## Adssl1 (Adenylosuccinate synthetase isozyme 1) in Mus musculus [J3QN31]

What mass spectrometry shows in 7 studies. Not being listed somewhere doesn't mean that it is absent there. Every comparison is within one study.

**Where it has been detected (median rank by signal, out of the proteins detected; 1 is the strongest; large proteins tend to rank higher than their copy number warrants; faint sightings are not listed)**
* muscle [rank 100 of 3500 (1 study)]
* plantaris muscle [rank 34 of 300 (1 study)]
* left atrium [rank 420 of 5500 (1 study)]
* right atrium [rank 480 of 5500 (1 study)]
* MH22a cells [rank 1600 of 6300 (1 study)]
* N9 microglia [rank 2000 of 6300 (1 study)]
* cortical astrocytes [rank 3000 of 6500 (1 study)]
* NSC-34 cells [rank 3600 of 6300 (1 study)]
* Th2 cells [rank 4500 of 7100 (1 study)]

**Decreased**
* extracellular vesicles from mouse macrophage cultures; Ba-EVs (periodontitis model) vs control EVs: 1.7× (n=3)
* mouse MH22a hepatoma cells; tirapazamine-resistant subline (kept in 5 µM tirapazamine) vs parental line: 1.3× (n=3)